**lox3 Lipoxygenase in Zea mays**

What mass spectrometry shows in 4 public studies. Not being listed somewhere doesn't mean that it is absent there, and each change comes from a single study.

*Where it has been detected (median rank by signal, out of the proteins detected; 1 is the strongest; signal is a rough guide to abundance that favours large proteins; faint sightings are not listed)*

  callus	rank 26 of 1400 (1 study)
  root	rank 140 of 1000 (3 studies, 74 to 390)
  leaf	rank 320 of 1500 (1 study)
  embryo	rank 440 of 1400 (1 study)

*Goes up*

  callus induced from immature embryo (one month) vs immature embryo, in callus induced in culture from immature zygotic embryos of maize Tuxpeño VS-535 vs immature zygotic embryos of maize Tuxpeño VS-535: quantified only in Callus from immature (n=3)
  callus induced from mature embryo (one month) vs mature embryo, in callus induced in culture from mature zygotic embryos of maize Tuxpeño VS-535 vs mature zygotic embryos of maize Tuxpeño VS-535: 4.8-fold (n=3)
  mature embryo vs immature embryo, in mature zygotic embryos of maize Tuxpeño VS-535 vs immature zygotic embryos of maize Tuxpeño VS-535: quantified only in Mature embryo (n=3)
  PEG osmotic stress vs control in tolerant line, in leaves of popcorn maize seedlings of the osmotic-tolerant inbred line 1824-2: 1.9-fold (n=3)
  PEG osmotic stress vs control in sensitive line, in leaves of popcorn maize seedlings of the osmotic-sensitive inbred line 1877-3: 4.7-fold (n=3)

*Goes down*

  low nitrogen (10% N) vs high nitrogen (100% N), in roots of popcorn inbred line P2 (high nitrogen use efficiency) at V6 stage: 3.3-fold (n=3)